== PBANKA_1317400 HSP90 co-chaperone p23, putative in Plasmodium berghei ==

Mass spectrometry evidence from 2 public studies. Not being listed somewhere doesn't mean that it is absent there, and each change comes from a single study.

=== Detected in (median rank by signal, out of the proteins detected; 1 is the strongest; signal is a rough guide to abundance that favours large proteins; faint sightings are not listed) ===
- zygotes  #170 of 1200 (1 study)
- salivary gland (Anopheles gambiae with Plasmodium berghei)  #1500 of 3000 (1 study)

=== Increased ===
- salivary glands of adult female Anopheles gambiae mosquitoes; Plasmodium berghei infection vs uninfected: quantified only in P. berghei infected (n=3)